Prothrombin (LOC106561958) in Salmo salar

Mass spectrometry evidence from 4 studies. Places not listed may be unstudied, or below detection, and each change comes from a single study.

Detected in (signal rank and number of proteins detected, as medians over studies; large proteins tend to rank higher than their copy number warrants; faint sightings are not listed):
- blood serum [#28 of 440 (1 study)]
- blood plasma [#29 of 370 (1 study)]
- pituitary gland [#520 of 9400 (1 study)]
- skin mucus [#380 of 860 (1 study)]
- telencephalon [#1800 of 9700 (1 study)]
- medulla oblongata [#1900 of 9100 (1 study)]
- cerebellum [#2500 of 9300 (1 study)]
- optic tectum [#2600 of 9400 (1 study)]